Oryctolagus cuniculus Glucose-6-phosphate isomerase (GPI)

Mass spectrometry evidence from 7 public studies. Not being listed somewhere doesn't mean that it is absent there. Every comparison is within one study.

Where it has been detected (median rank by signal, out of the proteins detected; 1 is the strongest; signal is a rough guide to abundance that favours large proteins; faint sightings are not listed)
* heart left ventricle [no. 190 of 4300 (1 study)]
* seminal plasma [no. 79 of 460 (1 study)]
* liver (Oryctolagus cuniculus with Rabbit haemorrhagic disease virus) [no. 320 of 1200 (1 study)]
* adipose-derived mesenchymal stem cells [no. 450 of 1800 (1 study)]
* liver [no. 360 of 800 (3 studies, 240 to 370)]

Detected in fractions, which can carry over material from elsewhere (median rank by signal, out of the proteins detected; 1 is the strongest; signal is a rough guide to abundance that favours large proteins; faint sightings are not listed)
* brain, extracellular vesicles [no. 83 of 1600 (1 study)]
* sperm, membranes [no. 150 of 680 (1 study)]